Title: THRAP3, Thyroid hormone receptor-associated protein 3 in Homo sapiens (entries 1 to 259 of 1299)

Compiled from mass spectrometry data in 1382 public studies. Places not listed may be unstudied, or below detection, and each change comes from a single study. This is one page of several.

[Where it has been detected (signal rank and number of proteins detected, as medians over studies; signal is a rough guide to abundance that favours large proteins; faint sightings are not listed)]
  iPSC-derived retinal pigment epithelium; rank 75 of 7600 (1 study)
  embryoid bodies; rank 74 of 7200 (1 study)
  KM12L4a cells; rank 120 of 5600 (1 study)
  NALM-6 cells; rank 150 of 8100 (1 study)
  Flp-In T-REx 293 cells; rank 160 of 8300 (1 study)
  pericytes (Homo sapiens with Severe acute respiratory syndrome coronavirus 2); rank 160 of 6500 (1 study)
  iPSC-derived neural cells; rank 180 of 8300 (1 study)
  HaCaT cells (Homo sapiens with Human alphaherpesvirus 1); rank 180 of 5800 (1 study)
  pericytes (Homo sapiens with Human immunodeficiency virus 1 with Severe acute respiratory syndrome coronavirus 2); rank 190 of 6500 (1 study)
  Huh7 cells (Homo sapiens with MERS coronavirus); rank 200 of 6900 (1 study)
  osteosarcoma cells; rank 210 of 7100 (1 study)
  HLE-B3 cells; rank 170 of 4600 (1 study)
  mammary xenograft tumor (Homo sapiens with Mus musculus); rank 240 of 8100 (1 study)
  T-ALL cells; rank 190 of 4800 (2 studies, 160 to 220)
  OV231 cells; rank 240 of 7200 (1 study)
  SET-2 cells; rank 220 of 5900 (1 study)
  N/TERT-1 keratinocytes; rank 240 of 6900 (1 study)
  T2 cells; rank 200 of 4700 (1 study)
  giant cell tumor of bone cells; rank 250 of 7000 (1 study)
  A673 cells; rank 230 of 5900 (2 studies, 82 to 380)
  ovarian clear cell carcinoma cells; rank 240 of 6100 (1 study)
  U1 cells (Homo sapiens with Human immunodeficiency virus 1); rank 270 of 6400 (1 study)
  tumor; rank 260 of 6200 (1 study)
  acute myeloid leukemia cells; rank 220 of 4300 (1 study)
  Hep3B2.1-7 cells; rank 280 of 6600 (1 study)
  NCI-H1568 cells; rank 300 of 7200 (1 study)
  fibroblasts (Homo sapiens with Human betaherpesvirus 5); rank 290 of 6900 (1 study)
  proximal tubular epithelial cells; rank 280 of 6400 (1 study)
  iPSC-derived cardioids; rank 240 of 4600 (1 study)
  LNCaP AI cells; rank 300 of 6700 (1 study)
  U937 cells; rank 270 of 5400 (6 studies, 200 to 460)
  1411H cells; rank 170 of 2100 (1 study)
  TEX cells; rank 310 of 6800 (1 study)
  iPSC-derived cardiac cells; rank 320 of 6800 (1 study)
  HEL92.1.7 cells; rank 290 of 5800 (1 study)
  TIG-3 cells; rank 310 of 6700 (1 study)
  1BR3-hTERT cells; rank 330 of 7400 (1 study)
  UT-7 cells; rank 300 of 5900 (1 study)
  MEL202 R625G-DEG cells; rank 340 of 7900 (1 study)
  SKM-1 cells; rank 300 of 6000 (1 study)
  MD55A3 cells; rank 340 of 7700 (1 study)
  hESC-derived organoids; rank 330 of 7200 (1 study)
  KBM-7 cells; rank 340 of 7500 (1 study)
  OMM2.3 cells; rank 220 of 3300 (1 study)
  1321N1 cells; rank 410 of 11000 (1 study)
  RD cells (Homo sapiens with Enterovirus A71); rank 200 of 2600 (1 study)
  SD-1 cells; rank 300 of 5700 (1 study)
  astrocytes (Homo sapiens with Human immunodeficiency virus 1 with Severe acute respiratory syndrome coronavirus 2); rank 300 of 5600 (1 study)
  thymus; rank 220 of 3100 (1 study)
  embryonic stem cells; rank 340 of 7100 (6 studies, 57 to 1900)
  VCaP cells; rank 320 of 6300 (2 studies, 180 to 460)
  neurons; rank 320 of 5800 (1 study)
  RMG-1 cells; rank 210 of 2500 (1 study)
  CD34+ hematopoietic stem/progenitor cells; rank 350 of 7000 (1 study)
  PLB-985 cells; rank 320 of 5900 (1 study)
  KMS-34 cells; rank 290 of 4700 (1 study)
  CD4+ T cells; rank 300 of 5200 (4 studies, 180 to 470)
  RS4;11 cells; rank 330 of 5800 (1 study)
  ME-1 cells; rank 320 of 5800 (1 study)
  PL-21 cells; rank 330 of 5700 (1 study)
  HK-2 cells (Homo sapiens with Severe acute respiratory syndrome coronavirus 2); rank 290 of 4300 (1 study)
  Hs 578T cells; rank 330 of 5600 (2 studies, 280 to 380)
  KG-1 cells; rank 340 of 6000 (1 study)
  peripheral blood leukocytes; rank 280 of 4100 (1 study)
  K029A cells; rank 360 of 6600 (1 study)
  kidney tubular epithelial cells; rank 420 of 9200 (1 study)
  astrocytes (Homo sapiens with Severe acute respiratory syndrome coronavirus 2); rank 330 of 5600 (1 study)
  BeWo b30 cells; rank 280 of 4000 (1 study)
  double-positive cells; rank 340 of 5800 (1 study)
  gastric cancer cell lines; rank 390 of 7500 (1 study)
  EOL-1 cells; rank 350 of 5900 (1 study)
  MM6 cells; rank 350 of 5900 (1 study)
  JJN-3 cells; rank 420 of 8400 (1 study)
  KG-1a cells; rank 360 of 6000 (1 study)
  Kasumi-1 cells; rank 310 of 4500 (3 studies, 260 to 440)
  GSC456 glioblastoma stem cells; rank 390 of 7000 (1 study)
  A549 cells (Homo sapiens with Simian adenovirus Y25 with Severe acute respiratory syndrome coronavirus 2); rank 370 of 6400 (1 study)
  ERα-CALUX cells; rank 320 of 4700 (1 study)
  KYSE-270 cells; rank 430 of 8300 (1 study)
  MDA-MB-435 cells; rank 210 of 2000 (1 study)
  OCI-AML2 cells; rank 340 of 5200 (2 studies, 320 to 360)
  Mono-Mac-6 cells; rank 370 of 6000 (1 study)
  iPSC-derived myoblasts; rank 360 of 5700 (1 study)
  neural progenitor cells; rank 360 of 5700 (5 studies, 280 to 590)
  SEM cells; rank 430 of 8100 (1 study)
  NBL-S cells; rank 300 of 3900 (1 study)
  451Lu cells; rank 310 of 4000 (1 study)
  SIG-M5 cells; rank 380 of 5800 (1 study)
  pericytes; rank 400 of 6500 (1 study)
  Huh7 cells (Homo sapiens with Severe acute respiratory syndrome coronavirus 2); rank 380 of 5900 (2 studies, 230 to 540)
  lymphoblastoid cells; rank 300 of 3600 (2 studies, 250 to 360)
  MOLT-4 cells; rank 380 of 5600 (2 studies, 190 to 570)
  MRC-5 cells (Homo sapiens with Simian adenovirus Y25 with Severe acute respiratory syndrome coronavirus 2); rank 390 of 5900 (1 study)
  MCF7-TR cells; rank 180 of 1300 (1 study)
  PEO1 cells; rank 410 of 6300 (1 study)
  pancreatic neuroendocrine neoplasm; rank 430 of 7000 (1 study)
  telencephalic organoids; rank 400 of 5900 (1 study)
  H9 embryonic stem cells; rank 350 of 4600 (1 study)
  RH36 cells; rank 340 of 4300 (1 study)
  ML-2 cells; rank 400 of 5800 (1 study)
  LM2 cells; rank 460 of 7400 (1 study)
  urothelial cells (Homo sapiens with BK polyomavirus); rank 460 of 7500 (1 study)
  SNU-C5 cells (Homo sapiens with Escherichia coli); rank 510 of 9100 (1 study)
  renal proximal tubular epithelial cells; rank 460 of 7500 (1 study)
  peripheral blood mononuclear cells; rank 410 of 5900 (5 studies, 98 to 980)
  renal proximal tubular epithelial cells (Homo sapiens with BK polyomavirus); rank 460 of 7500 (1 study)
  vertebra bone marrow; rank 400 of 5400 (1 study)
  OCI-AML5 cells; rank 410 of 5900 (1 study)
  spleen; rank 310 of 3200 (1 study)
  iPSC-derived podocytes; rank 310 of 3400 (1 study)
  A549-hACE2 cells (Homo sapiens with Severe acute respiratory syndrome coronavirus 2); rank 440 of 6700 (1 study)
  urothelial cells; rank 470 of 7500 (1 study)
  SK-N-BE(2) cells (Homo sapiens with Human alphaherpesvirus 3); rank 410 of 5600 (1 study)
  MCF7 and T47D cells; rank 470 of 7400 (1 study)
  RPMI-8226 cells; rank 380 of 4900 (3 studies, 220 to 1000)
  A549-hACE2 cells; rank 450 of 6700 (1 study)
  OCI-AML3 cells; rank 360 of 4300 (3 studies, 290 to 830)
  SNU-C5 cells; rank 500 of 8000 (1 study)
  iPSC-derived neuronal cells; rank 480 of 7600 (1 study)
  Huh7 cells (Homo sapiens with SARS coronavirus); rank 450 of 6500 (1 study)
  SK-N-SH cells; rank 320 of 3300 (1 study)
  SK-MEL-28 cells; rank 470 of 7000 (2 studies, 440 to 500)
  Merkel cell carcinoma xenograft tumor (Homo sapiens with Mus musculus); rank 580 of 11000 (1 study)
  SK-N-SH cells (Homo sapiens with Severe acute respiratory syndrome coronavirus 2); rank 380 of 4600 (1 study)
  BT-549 cells; rank 430 of 5900 (4 studies, 340 to 1600)
  SNU-423 cells; rank 460 of 6600 (1 study)
  valve interstitial cells; rank 500 of 7600 (1 study)
  SF188 cells; rank 300 of 2800 (1 study)
  AML blasts; rank 430 of 5800 (2 studies, 270 to 600)
  293T cells (Homo sapiens with Severe acute respiratory syndrome coronavirus 2); rank 500 of 7600 (1 study)
  DKFZ-BT40 cells; rank 440 of 5600 (1 study)
  GP2d cells; rank 460 of 6200 (1 study)
  22Rv1 cells; rank 420 of 5100 (8 studies, middle half 270 to 630)
  NLF cells; rank 350 of 3600 (1 study)
  pluripotent stem cell-derived neurons; rank 370 of 4100 (1 study)
  LM3 cells; rank 420 of 5300 (1 study)
  AC16 cells (Homo sapiens with Severe acute respiratory syndrome coronavirus 2); rank 390 of 4400 (1 study)
  HFFF2 cells (Homo sapiens with Human betaherpesvirus 5); rank 490 of 6800 (1 study)
  iPSC-derived astrocytes (Homo sapiens with JC polyomavirus); rank 510 of 7600 (1 study)
  OKF6/TERT1 cells; rank 380 of 4100 (1 study)
  bladder cancer cell lines; rank 410 of 4900 (1 study)
  A2780 cells; rank 470 of 6100 (4 studies, 410 to 650)
  induced pluripotent stem cells; rank 500 of 7000 (20 studies, middle half 410 to 660)
  glioma stem cells; rank 500 of 7000 (3 studies, 480 to 510)
  umbilical cord blood; rank 280 of 2200 (1 study)
  HFFF2 cells; rank 500 of 6700 (1 study)
  GAMG cells; rank 510 of 7000 (2 studies, 500 to 510)
  LS180 cells; rank 640 of 11000 (1 study)
  TT cells; rank 550 of 8100 (1 study)
  Ewing sarcoma xenograft tumors (Homo sapiens with Mus musculus); rank 460 of 5600 (1 study)
  colon cancer cells; rank 490 of 6100 (1 study)
  AML cells; rank 480 of 5800 (4 studies, 420 to 870)
  lentoid bodies; rank 590 of 8700 (1 study)
  RKO cells; rank 460 of 5200 (9 studies, middle half 390 to 580)
  cultured cancer cells; rank 580 of 8300 (1 study)
  naive pluripotent stem cells; rank 420 of 4300 (1 study)
  C-28/I2 cells; rank 390 of 3800 (1 study)
  HSMM-C3 cells; rank 410 of 4100 (1 study)
  neural stem cells; rank 590 of 8400 (2 studies, 560 to 620)
  neuroblastoma cells; rank 340 of 2700 (2 studies, 240 to 430)
  SH-SY5Y cells; rank 550 of 7100 (16 studies, middle half 390 to 730)
  SU.86.86 cells; rank 580 of 7900 (1 study)
  urothelial tumoroids; rank 400 of 3800 (1 study)
  stem cell-derived islets; rank 450 of 4700 (1 study)
  CHME3 cells; rank 400 of 3800 (1 study)
  COR-L24 cells; rank 610 of 8500 (1 study)
  SK-N-SH cells (Homo sapiens with Japanese encephalitis virus); rank 380 of 3200 (1 study)
  SK-N-SH cells (Homo sapiens with West Nile virus); rank 380 of 3200 (1 study)
  HEK293T cells (Homo sapiens with Human immunodeficiency virus 1); rank 190 of 800 (1 study)
  ventricular zone; rank 340 of 2600 (1 study)
  THP-1 cells (Homo sapiens with Semliki Forest virus); rank 470 of 4900 (1 study)
  HSC-6 cells; rank 380 of 3200 (1 study)
  breast cell lines; rank 330 of 2300 (1 study)
  fibroblasts (Homo sapiens with Murine respirovirus); rank 580 of 7300 (1 study)
  Expi293F cells; rank 400 of 3400 (1 study)
  SW480 and SW620 cells; rank 410 of 3700 (1 study)
  LNCaP cells; rank 480 of 5000 (8 studies, middle half 350 to 810)
  pluripotent stem cells; rank 510 of 5600 (1 study)
  HL-60 cells; rank 500 of 5400 (5 studies, 260 to 830)
  HFFF-TERT fibroblasts; rank 570 of 6900 (2 studies, 390 to 750)
  DAOY cells; rank 530 of 5900 (2 studies, 240 to 820)
  H460 cells; rank 470 of 4800 (2 studies, 470 to 480)
  NB4 cells; rank 480 of 4900 (2 studies, 350 to 620)
  QBI-293 cells; rank 580 of 7000 (1 study)
  HT-1080 cells; rank 490 of 5000 (5 studies, 420 to 1600)
  hematopoietic stem cells; rank 410 of 3500 (1 study)
  VM-Cub-1 cells; rank 340 of 2400 (1 study)
  HAP1 cells; rank 580 of 7000 (12 studies, middle half 480 to 780)
  IGROV1 cells; rank 500 of 5200 (1 study)
  pancreatic cancer cells; rank 550 of 6300 (3 studies, 180 to 630)
  LP-1 cells; rank 640 of 8100 (1 study)
  MEG-01 cells; rank 600 of 7300 (2 studies, 450 to 760)
  chronic lymphocytic leukemia cells; rank 440 of 3800 (3 studies, 250 to 630)
  lymphoma cell lines; rank 680 of 9100 (1 study)
  osteoblasts; rank 600 of 7100 (1 study)
  ACH-3P cells; rank 360 of 2600 (1 study)
  HCT116 cells; rank 510 of 5100 (34 studies, middle half 400 to 690)
  OV81.2 cells; rank 610 of 7200 (1 study)
  neural stem cell spheroids; rank 370 of 2600 (1 study)
  medulloblastoma; rank 640 of 7700 (2 studies, 530 to 750)
  DLD-1 cells; rank 450 of 3800 (9 studies, middle half 440 to 530)
  ALL-SIL cells; rank 420 of 3300 (1 study)
  SKOV3-IP1 cells; rank 580 of 6300 (1 study)
  JeKo-1 cells; rank 550 of 5500 (1 study)
  memory T cells; rank 550 of 5500 (1 study)
  MelJuSo cells; rank 520 of 5000 (2 studies, 460 to 590)
  induced hepatocytes; rank 570 of 5900 (1 study)
  WM-266-4 cells; rank 370 of 2500 (1 study)
  SW480 cells; rank 600 of 6500 (9 studies, middle half 490 to 810)
  peripheral blood AML blasts; rank 550 of 5500 (1 study)
  retinal pigment epithelium; rank 630 of 7100 (1 study)
  293T cells; rank 550 of 5400 (2 studies, 520 to 580)
  HFFF-TERT fibroblasts (Homo sapiens with Human betaherpesvirus 5); rank 630 of 7000 (2 studies, 300 to 960)
  cortical plate; rank 380 of 2600 (1 study)
  Huh7 cells; rank 610 of 6500 (14 studies, middle half 480 to 760)
  HFFF-TERT fibroblasts (Homo sapiens with Vaccinia virus); rank 630 of 6900 (2 studies, 420 to 850)
  VL-17A cells; rank 600 of 6100 (1 study)
  T-REx-293 cells; rank 640 of 7100 (2 studies, 570 to 710)
  EA.hy926 cells; rank 680 of 7900 (2 studies, 590 to 760)
  EBC-1 cells; rank 540 of 5000 (2 studies, 460 to 620)
  dermal microvascular endothelial cells; rank 630 of 6700 (2 studies, 620 to 640)
  MDA-MB-468 cells; rank 580 of 5600 (5 studies, 360 to 3300)
  CD8+ CAR-T cells; rank 620 of 6400 (1 study)
  kidney tubules; rank 550 of 5000 (1 study)
  A375 cells; rank 590 of 5800 (15 studies, middle half 460 to 770)
  Flp-In 293 cells; rank 680 of 7700 (1 study)
  brain microvascular endothelial cells; rank 540 of 4900 (5 studies, 430 to 620)
  stem cell-derived cerebral organoids; rank 580 of 5600 (1 study)
  KARPAS-45 cells; rank 460 of 3400 (1 study)
  HSB-2 cells; rank 450 of 3300 (1 study)
  skeletal muscle organoids; rank 240 of 920 (1 study)
  P12-ICHIKAWA cells; rank 460 of 3300 (1 study)
  A549 cells (Homo sapiens with Human adenovirus C serotype 5); rank 590 of 5600 (1 study)
  MO3.13 cells; rank 330 of 1700 (3 studies, 300 to 360)
  Jurkat cells; rank 590 of 5600 (19 studies, middle half 500 to 720)
  liver sinusoidal endothelial cells; rank 660 of 6800 (1 study)
  HEK293 Flp-In cells; rank 730 of 8400 (1 study)
  BLM cells; rank 700 of 7700 (1 study)
  A431/CCKBR cells; rank 470 of 3500 (1 study)
  naive T cells; rank 590 of 5400 (1 study)
  diffuse intrinsic pontine glioma cells; rank 410 of 2600 (1 study)
  KM12 cells; rank 590 of 5500 (2 studies, 420 to 760)
  astrocytes; rank 500 of 4000 (3 studies, 460 to 1600)
  BxPC-3 cells; rank 460 of 3300 (3 studies, 460 to 640)
  SaOS-2 cells; rank 670 of 7000 (1 study)
  fibroblasts (Homo sapiens with human cytomegalovirus); rank 660 of 6600 (1 study)
  SUM159PT cells; rank 600 of 5600 (6 studies, 240 to 3200)
  HaCaT cells; rank 510 of 3900 (7 studies, 170 to 780)
  DKFZ-BT66 cells; rank 610 of 5700 (1 study)
  bronchial epithelial cells (Homo sapiens with Severe acute respiratory syndrome-related coronavirus); rank 600 of 5400 (1 study)
  HEK293 cells; rank 600 of 5500 (52 studies, middle half 410 to 760)
  MM.1S cells; rank 610 of 5600 (8 studies, middle half 360 to 820)
  HBLAK cells; rank 400 of 2400 (1 study)
  HPNE cells; rank 580 of 4900 (1 study)
  SK-OV-3 cells; rank 520 of 3900 (5 studies, 270 to 840)
  PNT1A cells; rank 600 of 5300 (1 study)
  iPSC-derived neurons; rank 680 of 6800 (6 studies, 300 to 1600)
  intermediate monocytes; rank 530 of 4100 (1 study)
  U2OS cells; rank 580 of 4800 (20 studies, middle half 490 to 890)